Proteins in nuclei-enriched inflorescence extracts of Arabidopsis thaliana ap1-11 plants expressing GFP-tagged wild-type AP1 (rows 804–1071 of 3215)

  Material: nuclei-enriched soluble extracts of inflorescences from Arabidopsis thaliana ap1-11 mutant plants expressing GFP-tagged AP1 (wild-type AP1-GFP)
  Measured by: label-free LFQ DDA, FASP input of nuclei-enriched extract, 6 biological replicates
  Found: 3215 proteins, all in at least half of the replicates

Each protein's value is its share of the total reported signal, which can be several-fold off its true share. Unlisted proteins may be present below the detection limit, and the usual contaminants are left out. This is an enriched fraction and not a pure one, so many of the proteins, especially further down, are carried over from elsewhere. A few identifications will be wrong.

rank,symbol,protein_name,abundance (%),usual_location
804,SAP1,Eukaryotic aspartyl protease family protein,0.019,
805,PBE1,Proteasome subunit beta type-5-A,0.019,cytoplasm and nucleus
806,At3g23300,Probable methyltransferase PMT1,0.019,Golgi
807,NERD1,FG-GAP repeat-containing protein,0.019,
808,At1g65820,"Glutathione S-transferase 3, mitochondrial",0.019,
809,DJA5,AT4g39960/T5J17_130,0.018,
810,At4g31340,AT4G31340 protein,0.018,
811,PRS5,"Ribose-phosphate pyrophosphokinase 5, chloroplastic",0.018,plastid and chloroplast
812,SEC3A/SEC3B,Exocyst complex component SEC3A,0.018,cytoplasm and cytosol
813,SMD3B,Small nuclear ribonucleoprotein SmD3b,0.018,cytoplasm and cytosol
814,CER2,Protein ECERIFERUM 2,0.018,endoplasmic reticulum and nucleus
815,DL4130C,Transmembrane protein,0.018,
816,At3g13930,"Dihydrolipoyllysine-residue acetyltransferase component 2 of pyruvate dehydrogenase complex, mitochondrial",0.018,mitochondrion
817,BIG,Auxin transport protein BIG,0.018,membrane
818,MBP1,Myrosinase-binding protein 1,0.018,
819,RABH1B,Ras-related protein RABH1b,0.018,Golgi and cytoplasm
820,LTA2,"Dihydrolipoyllysine-residue acetyltransferase component 4 of pyruvate dehydrogenase complex, chloroplastic",0.018,plastid and chloroplast
821,FMT,Clustered mitochondria protein,0.018,cytoplasm
822,rps8,Small ribosomal subunit protein uS8c,0.018,plastid and chloroplast
823,RPP2C,Large ribosomal subunit protein P2x,0.018,
824,PTAC16,"Protein PLASTID TRANSCRIPTIONALLY ACTIVE 16, chloroplastic",0.018,plastid and chloroplast
825,HSP90-6,"Heat shock protein 90-6, mitochondrial",0.018,mitochondrion
826,At1g65270,ER membrane protein complex subunit 10,0.018,
827,SWI3A,SWI/SNF complex subunit SWI3A,0.018,nucleus
828,DEK1,DEK domain-containing chromatin-associated protein 1,0.018,nucleus and nucleolus
829,CAC2,"Biotin carboxylase, chloroplastic",0.018,plastid and chloroplast
830,FACE1,CAAX prenyl protease 1 homolog,0.018,endoplasmic reticulum
831,RPL17,Large ribosomal subunit protein bL17c,0.018,plastid and chloroplast
832,PDH-E1 ALPHA,"Pyruvate dehydrogenase E1 component subunit alpha-3, chloroplastic",0.018,plastid and chloroplast
833,RPS13,Small ribosomal subunit protein uS13c,0.018,plastid and chloroplast
834,MKP11.4,Endoplasmic reticulum transmembrane protein,0.018,
835,RPN11,26S proteasome non-ATPase regulatory subunit 14 homolog,0.018,
836,RDP1,Ribosome assembly factor mrt4,0.018,
837,At1g54780,"UPF0603 protein At1g54780, chloroplastic",0.018,plastid and chloroplast
838,PAC1,Proteasome subunit alpha type-4-A,0.018,cytoplasm and nucleus
839,STP4,Sugar transport protein 4,0.018,cell membrane
840,LHT2,Lysine histidine transporter 2,0.018,cell membrane
841,MEBL,Membrane protein of ER body-like protein,0.018,endoplasmic reticulum
842,CHR11,ISWI chromatin-remodeling complex ATPase CHR11,0.018,nucleus
843,TUBA6,Tubulin alpha-6 chain,0.018,cytoplasm and cytoskeleton
844,At4g12590,ER membrane protein complex subunit 3,0.018,
845,RPN9A,26S proteasome non-ATPase regulatory subunit 13 homolog A,0.018,
846,GDI2,Guanosine nucleotide diphosphate dissociation inhibitor 2,0.017,
847,DIT2-1,"Dicarboxylate transporter 2.1, chloroplastic",0.017,plastid and chloroplast
848,VHA-B2,V-type proton ATPase subunit B2,0.017,vacuole
849,HSP70-6,"Heat shock 70 kDa protein 6, chloroplastic",0.017,plastid and chloroplast
850,At1g02190,Protein CER1-like 1,0.017,membrane
851,UXS2,UDP-glucuronic acid decarboxylase 2,0.017,Golgi
852,GRF4,14-3-3-like protein GF14 phi,0.017,nucleus and cytoplasm
853,RPP1C,Large ribosomal subunit protein P1y,0.017,
854,At3g61260,Uncharacterized protein At3g61260,0.017,cell membrane
855,At1g31850,Probable methyltransferase PMT20,0.017,Golgi
856,ycf2-A,Protein Ycf2,0.017,plastid and chloroplast
857,At5g23400,Disease resistance protein-like,0.017,
858,RNJ,Ribonuclease J,0.017,plastid and chloroplast
859,Y14,RNA-binding protein Y14,0.017,nucleus and nucleolus
860,MIC60,"MICOS complex subunit MIC60, mitochondrial",0.017,mitochondrion
861,PFP-BETA1,Pyrophosphate--fructose 6-phosphate 1-phosphotransferase subunit beta 1,0.017,cytoplasm
862,At2g40290,Eukaryotic translation initiation factor 2 subunit alpha homolog,0.017,
863,NIT1,Nitrilase 1,0.017,
864,At5g47190,Large ribosomal subunit protein bL19cy,0.017,plastid and chloroplast
865,ATO,Splicing factor SF3a60 homolog,0.017,nucleus
866,SKS6,SKU5-similar 6,0.017,
867,ARA1,L-arabinokinase,0.017,membrane
868,U2AF35A,Splicing factor U2af small subunit A,0.017,nucleus
869,CSLA2,Glucomannan 4-beta-mannosyltransferase 2,0.017,Golgi
870,PBB1/PBB2,Proteasome subunit beta type-7-A,0.017,cytoplasm and nucleus
871,TMN2,Transmembrane 9 superfamily member 2,0.017,endosome membrane and Golgi
872,NDK1,Nucleoside diphosphate kinase 1,0.017,peroxisome and nucleus
873,CHR12,Probable ATP-dependent DNA helicase CHR12,0.017,nucleus
874,TPL,Protein TOPLESS,0.017,nucleus
875,SCL30A,Serine/arginine-rich SC35-like splicing factor SCL30A,0.017,nucleus
876,At5g02560,Probable histone H2A.4,0.017,nucleus and chromosome
877,RER4,"Protein RETICULATA-RELATED 4, chloroplastic",0.017,plastid and chloroplast
878,At5g55070,"Dihydrolipoyllysine-residue succinyltransferase component of 2-oxoglutarate dehydrogenase complex 1, mitochondrial",0.017,mitochondrion
879,At2g04865,Protein MAIN-LIKE 2,0.017,nucleus
880,HSP70-2,Heat shock 70 kDa protein 2,0.017,cytoplasm and cytosol
881,At1g06720,P-loop containing nucleoside triphosphate hydrolases superfamily protein,0.017,
882,CESA3,Cellulose synthase A catalytic subunit 3 [UDP-forming],0.017,cell membrane and Golgi
883,SAC7,Phosphoinositide phosphatase SAC7,0.017,endoplasmic reticulum and cytoplasmic vesicle membrane
884,FTSHI1,"Probable inactive ATP-dependent zinc metalloprotease FTSHI 1, chloroplastic",0.017,plastid and chloroplast
885,ABCG32,ABC transporter G family member 32,0.016,cell membrane
886,CHS,Chalcone synthase,0.016,
887,GN,ARF guanine-nucleotide exchange factor GNOM,0.016,cytoplasm and cytosol
888,At1g05150,Uncharacterized TPR repeat-containing protein At1g05150,0.016,
889,PXG3,Probable peroxygenase 3,0.016,microsome membrane and plastid
890,RH56/RH15,DEAD-box ATP-dependent RNA helicase 56,0.016,nucleus
891,BRIX1-2,Ribosome biogenesis protein BRX1 homolog 2,0.016,nucleus and nucleolus
892,RICE1,Protein RISC-INTERACTING CLEARING 3'-5' EXORIBONUCLEASE 1,0.016,cytoplasm
893,THO2,THO complex subunit 2,0.016,nucleus
894,CBR1,NADH--cytochrome b5 reductase 1,0.016,mitochondrion
895,STP1,Sugar transport protein 1,0.016,cell membrane
896,PLC2,Phosphoinositide phospholipase C 2,0.016,cell membrane
897,CSP41B,"Chloroplast stem-loop binding protein of 41 kDa b, chloroplastic",0.016,plastid and chloroplast
898,DWF5,7-dehydrocholesterol reductase,0.016,endoplasmic reticulum
899,At5g58100,Transmembrane protein,0.016,
900,PBF1,Proteasome subunit beta type-1,0.016,cytoplasm and nucleus
901,At3g62120,"Proline--tRNA ligase, cytoplasmic",0.016,cytoplasm and cytosol
902,RPS25E/RPS25A,Small ribosomal subunit protein eS25w,0.016,
903,FTSH3,"ATP-dependent zinc metalloprotease FTSH 3, mitochondrial",0.016,mitochondrion
904,NADP-ME4,"NADP-dependent malic enzyme 4, chloroplastic",0.016,plastid and chloroplast
905,COX6B-1,Cytochrome c oxidase subunit 6b-1,0.016,mitochondrion
906,AHL11,AT-hook motif nuclear-localized protein 11,0.016,nucleus
907,At3g57940,RNA cytidine acetyltransferase 2,0.016,nucleus and nucleolus
908,PAB3,Polyadenylate-binding protein 3,0.016,cytoplasm and nucleus
909,rpl14,Large ribosomal subunit protein uL14c,0.016,plastid and chloroplast
910,IQD31,Protein IQ-DOMAIN 31,0.016,nucleus and cytoplasm
911,RPL9,Large ribosomal subunit protein bL9c,0.016,plastid and chloroplast
912,CYP51G1,Sterol 14-demethylase,0.016,membrane
913,PP2AA1,Serine/threonine-protein phosphatase 2A 65 kDa regulatory subunit A alpha isoform,0.016,cytoplasm and cytosol
914,PSL5,"Probable glucan 1,3-alpha-glucosidase",0.016,endoplasmic reticulum
915,PEX11E,Peroxisomal membrane protein 11E,0.016,peroxisome
916,KOR,Endoglucanase 25,0.016,cell membrane
917,At5g11770,"NADH dehydrogenase [ubiquinone] iron-sulfur protein 7, mitochondrial",0.016,mitochondrion
918,CASP,Protein CASP,0.015,Golgi
919,RS2Z33,Serine/arginine-rich splicing factor RS2Z33,0.015,nucleus
920,At4g28200,At4g28200,0.015,
921,ARID4,AT-rich interactive domain-containing protein 4,0.015,nucleus
922,At4g24830,"Argininosuccinate synthase, chloroplastic",0.015,plastid and chloroplast
923,At1g29880,"Glycine--tRNA ligase, mitochondrial 1",0.015,mitochondrion and cytoplasm
924,TMN11,Transmembrane 9 superfamily member 11,0.015,endosome membrane and Golgi
925,At4g33400,Dem-like protein,0.015,
926,At2g37230,Large ribosomal subunit protein mL102 (rPPR5),0.015,mitochondrion
927,At1g75680,Endoglucanase 10,0.015,secreted
928,MOD1,"Enoyl-[acyl-carrier-protein] reductase [NADH], chloroplastic",0.015,plastid and chloroplast
929,NOC2,Nucleolar complex-associated protein 2,0.015,nucleus and nucleolus
930,rpl20,Large ribosomal subunit protein bL20c,0.015,plastid and chloroplast
931,FIB2,rRNA 2'-O-methyltransferase fibrillarin 2,0.015,nucleus and nucleolus
932,SEC6,Exocyst complex component SEC6,0.015,cytoplasm and cytosol
933,AHASS1,"Acetolactate synthase small subunit 1, chloroplastic",0.015,plastid and chloroplast
934,RPS20,Small ribosomal subunit protein bS20c,0.015,plastid and chloroplast
935,IMPA2,Importin subunit alpha-2,0.015,nucleus
936,QCR9,"Cytochrome b-c1 complex subunit 9, mitochondrial",0.015,mitochondrion
937,PGK3,"Phosphoglycerate kinase 3, cytosolic",0.015,cytoplasm
938,ND2,NADH-ubiquinone oxidoreductase chain 2,0.015,mitochondrion
939,rps11,Small ribosomal subunit protein uS11c,0.015,plastid and chloroplast
940,DEX1,Protein DEFECTIVE IN EXINE FORMATION 1,0.015,cell membrane
941,SWA2,Protein SLOW WALKER 2,0.015,nucleus and nucleolus
942,GEBP,GLABROUS1 enhancer-binding protein,0.015,nucleus and nucleolus
943,TIF3K1,Eukaryotic translation initiation factor 3 subunit K,0.015,cytoplasm
944,WHY2,"Single-stranded DNA-binding protein WHY2, mitochondrial",0.015,mitochondrion
945,UPL3,E3 ubiquitin-protein ligase UPL3,0.015,
946,VTE3,"2-methyl-6-phytyl-1,4-hydroquinone methyltransferase, chloroplastic",0.015,plastid and chloroplast
947,STA1,Protein STABILIZED1,0.015,nucleus and cajal body
948,At1g29320,Transducin/WD40 repeat-like superfamily protein,0.015,
949,BOU,Mitochondrial carnitine/acylcarnitine carrier-like protein,0.015,mitochondrion
950,At3g63095,Tetratricopeptide repeat (TPR)-like superfamily protein,0.015,
951,SEC61G2/SEC61G1,Protein transport protein Sec61 subunit gamma-2,0.015,endoplasmic reticulum
952,MAC9.3,Dbj|BAA95751.1,0.015,
953,TIF3H1,Eukaryotic translation initiation factor 3 subunit H,0.015,cytoplasm
954,At4g15770,60S ribosome subunit biogenesis protein NIP7 homolog,0.015,
955,UGD2,UDP-glucose 6-dehydrogenase 2,0.015,
956,RGGC,RGG repeats nuclear RNA binding protein C,0.015,nucleus and cytoplasm
957,PDH2,"Pyruvate dehydrogenase E1 component subunit beta-1, mitochondrial",0.015,mitochondrion
958,At4g02580,"NADH dehydrogenase [ubiquinone] flavoprotein 2, mitochondrial",0.015,mitochondrion
959,DPE2,4-alpha-glucanotransferase DPE2,0.015,cytoplasm and cytosol
960,RPL7D,Large ribosomal subunit protein uL30w,0.014,
961,TCTP1,Translationally-controlled tumor protein 1,0.014,cytoplasm and cytosol
962,DCR,BAHD acyltransferase DCR,0.014,cytoplasm and cytosol
963,At3g04830,ER membrane protein complex subunit 2,0.014,
964,CSY4,"Citrate synthase 4, mitochondrial",0.014,mitochondrion
965,HDA15,Histone deacetylase 15,0.014,nucleus and cytoplasm
966,ATHA2-1,F17A17.37 protein,0.014,
967,IBI1,"Aspartate--tRNA ligase 2, cytoplasmic",0.014,cytoplasm and cytosol
968,RH14,DEAD-box ATP-dependent RNA helicase 14,0.014,nucleus
969,RER1B,Protein RER1B,0.014,membrane
970,GRF12,14-3-3-like protein GF14 iota,0.014,nucleus and cytoplasm
971,RAE1,Protein RAE1,0.014,nucleus and nuclear pore complex
972,CHLH,"Magnesium-chelatase subunit ChlH, chloroplastic",0.014,plastid and chloroplast
973,At2g33210,"Chaperonin CPN60-like 1, mitochondrial",0.014,mitochondrion
974,At2g25430,Putative clathrin assembly protein At2g25430,0.014,membrane and clathrin-coated pit
975,CML20,Probable calcium-binding protein CML20,0.014,
976,At2g45070,Protein transport protein Sec61 subunit beta,0.014,endoplasmic reticulum
977,DAD1,Dolichyl-diphosphooligosaccharide--protein glycosyltransferase subunit DAD1,0.014,endoplasmic reticulum
978,rps15,Small ribosomal subunit protein uS15c,0.014,plastid and chloroplast
979,PETs,"Polyprotein of EF-Ts, chloroplastic",0.014,plastid and chloroplast
980,LACS4,Long chain acyl-CoA synthetase 4,0.014,
981,At2g44730,Alcohol dehydrogenase transcription factor Myb/SANT-like family protein,0.014,
982,RPS27D,Small ribosomal subunit protein eS27w,0.014,
983,MMT1,Methionine S-methyltransferase,0.014,cytoplasm
984,SEC8,Exocyst complex component SEC8,0.014,cytoplasm and cytosol
985,TPC1,Two pore calcium channel protein 1,0.014,vacuole
986,OSCA1,Hyperosmolality-gated Ca2+ permeable channel 1.1,0.014,cell membrane
987,At1g23280,Protein MAK16 homolog,0.014,
988,GASA14,Gibberellin-regulated protein 14,0.014,secreted
989,At2g39960,Signal peptidase complex subunit 2,0.014,endoplasmic reticulum
990,LTPG3,Non-specific lipid transfer protein GPI-anchored 3,0.014,cell membrane
991,MSI1,Histone-binding protein MSI1,0.014,nucleus
992,PGRL1A,"PGR5-like protein 1A, chloroplastic",0.014,plastid and chloroplast
993,MFP2,Peroxisomal fatty acid beta-oxidation multifunctional protein MFP2,0.014,glyoxysome and peroxisome
994,FUM1,"Fumarate hydratase 1, mitochondrial",0.014,mitochondrion
995,At1g04430,Probable methyltransferase PMT8,0.014,Golgi
996,SDF2,Stromal cell-derived factor 2-like protein,0.014,endoplasmic reticulum
997,ADH2,Alcohol dehydrogenase class-3,0.014,cytoplasm
998,NUP107,Nuclear pore complex protein NUP107,0.014,nucleus and nuclear pore complex
999,At5g61970,Signal recognition particle subunit SRP68,0.014,
1000,PIP1-5,Probable aquaporin PIP1-5,0.014,cell membrane
1001,At4g21110,AT4g21110/F7J7_50,0.014,
1002,CLPC2,"Chaperone protein ClpC2, chloroplastic",0.014,plastid and chloroplast
1003,RAT5/At4g27230/At1g51060,Histone H2A.6,0.013,nucleus and chromosome
1004,At3g28220,AT3g28220/T19D11_3,0.013,
1005,At3g15980,Coatomer subunit beta'-3,0.013,cytoplasm and Golgi
1006,MDAR1,"Monodehydroascorbate reductase 1, peroxisomal",0.013,peroxisome
1007,CYP98A8,Cytochrome P450 98A8,0.013,membrane
1008,At3g26560,Probable pre-mRNA-splicing factor ATP-dependent RNA helicase DEAH5,0.013,nucleus
1009,PDIL1-4,Protein disulfide isomerase-like 1-4,0.013,endoplasmic reticulum and Golgi
1010,IBR3,Probable acyl-CoA dehydrogenase IBR3,0.013,peroxisome
1011,PIP2-6,Probable aquaporin PIP2-6,0.013,cell membrane
1012,TUBB5,Tubulin beta-5 chain,0.013,cytoplasm and cytoskeleton
1013,PKL,CHD3-type chromatin-remodeling factor PICKLE,0.013,nucleus
1014,PTAC6,"PLASTID TRANSCRIPTIONALLY ACTIVE protein 6, chloroplastic",0.013,plastid and chloroplast
1015,RPS12C,Small ribosomal subunit protein eS12y,0.013,
1016,ACX1,Peroxisomal acyl-coenzyme A oxidase 1,0.013,peroxisome
1017,NRPD2/NRPD2b,DNA-directed RNA polymerases IV and V subunit 2,0.013,nucleus
1018,TMK4,Receptor-like kinase TMK4,0.013,membrane
1019,MSL10,Mechanosensitive ion channel protein 10,0.013,cell membrane
1020,CLC2,Clathrin light chain 2,0.013,cell membrane and cytoplasmic vesicle membrane
1021,NOT11,CCR4-NOT transcription complex subunit 11,0.013,
1022,SLY1,SEC1 family transport protein SLY1,0.013,
1023,At1g02150,Pentatricopeptide repeat-containing protein At1g02150,0.013,
1024,ECA4,"Calcium-transporting ATPase 4, endoplasmic reticulum-type",0.013,membrane
1025,SDH2-1,"Succinate dehydrogenase [ubiquinone] iron-sulfur subunit 1, mitochondrial",0.013,mitochondrion
1026,RPL3A,Large ribosomal subunit protein uL3c,0.013,plastid and chloroplast
1027,At4g18030,Probable methyltransferase PMT14,0.013,Golgi
1028,PSBR,"Photosystem II 10 kDa polypeptide, chloroplastic",0.013,plastid and chloroplast
1029,At2g20760,Clathrin light chain 1,0.013,cytoplasmic vesicle membrane and membrane
1030,UREG,Urease accessory protein G,0.013,
1031,ABC1K8,"Protein ACTIVITY OF BC1 COMPLEX KINASE 8, chloroplastic",0.013,plastid and chloroplast
1032,UGGT,UDP-glucose:glycoprotein glucosyltransferase,0.013,endoplasmic reticulum
1033,At3g22220,HAT transposon superfamily,0.013,
1034,At2g21440,Expressed protein,0.013,
1035,CLB,Calcium-dependent lipid-binding protein,0.013,nucleus
1036,RPS10A,Small ribosomal subunit protein eS10z,0.013,cytoplasm
1037,F6D8.18,Signal peptidase I,0.013,
1038,DIT1,"Dicarboxylate transporter 1, chloroplastic",0.013,plastid and chloroplast
1039,HSP90-3,Heat shock protein 90-3,0.012,cytoplasm
1040,At4g38760,Nucleoporin (DUF3414),0.012,
1041,TMN6,Transmembrane 9 superfamily member 6,0.012,endosome membrane and Golgi
1042,At3g08943,ARM repeat superfamily protein,0.012,
1043,At1g53240,"Malate dehydrogenase 1, mitochondrial",0.012,mitochondrion
1044,ZHD1,Zinc-finger homeodomain protein 1,0.012,nucleus
1045,TUBB6,Tubulin beta-6 chain,0.012,cytoplasm and cytoskeleton
1046,At1g20050,"Probable 3-beta-hydroxysteroid-Delta(8),Delta(7)-isomerase",0.012,endoplasmic reticulum
1047,ND1,NADH-ubiquinone oxidoreductase chain 1,0.012,mitochondrion
1048,FLA8,Fasciclin-like arabinogalactan protein 8,0.012,cell membrane
1049,FRS12,Protein FAR1-RELATED SEQUENCE 12,0.012,nucleus
1050,At3g13160,Small ribosomal subunit protein mS79 (rPPR3b),0.012,mitochondrion
1051,RH28,DEAD-box ATP-dependent RNA helicase 28,0.012,
1052,UBP13,Ubiquitin C-terminal hydrolase 13,0.012,
1053,PDP3,PWWP domain-containing protein 3,0.012,nucleus
1054,CPK3,Calcium-dependent protein kinase 3,0.012,cytoplasm and nucleus
1055,PKP2,Plastidial pyruvate kinase 2,0.012,plastid and chloroplast
1056,RPL31B/RPL31A,Large ribosomal subunit protein eL31y,0.012,
1057,AAAS,Aladin,0.012,nucleus and nuclear pore complex
1058,At1g27090,Glycine-rich protein,0.012,
1059,TOM20-2,Mitochondrial import receptor subunit TOM20-2,0.012,mitochondrion
1060,PDIL5-2,Protein disulfide-isomerase 5-2,0.012,membrane
1061,At3g51070,Probable methyltransferase PMT27,0.012,endoplasmic reticulum
1062,ALDH2B7,"Aldehyde dehydrogenase family 2 member B7, mitochondrial",0.012,mitochondrion
1063,ABCC5,ABC transporter C family member 5,0.012,membrane
1064,EIF2B,Eukaryotic translation initiation factor 2 subunit beta,0.012,cytoplasm and cytosol
1065,PP2A4,Serine/threonine-protein phosphatase PP2A-4 catalytic subunit,0.012,cytoplasm
1066,At5g14050,U3 small nucleolar RNA-associated protein 18 homolog,0.012,nucleus and nucleolus
1067,ABC1K3,"Protein ACTIVITY OF BC1 COMPLEX KINASE 3, chloroplastic",0.012,plastid and chloroplast
1068,ALPHAC-AD,AP-2 complex subunit alpha-2,0.012,membrane and coated pit
1069,CARB,"Carbamoyl phosphate synthase arginine-specific large chain, chloroplastic",0.012,plastid and chloroplast
1070,VHA-G1,V-type proton ATPase subunit G1,0.012,cell membrane and vacuole
1071,FER1,"Ferritin-1, chloroplastic",0.012,plastid and chloroplast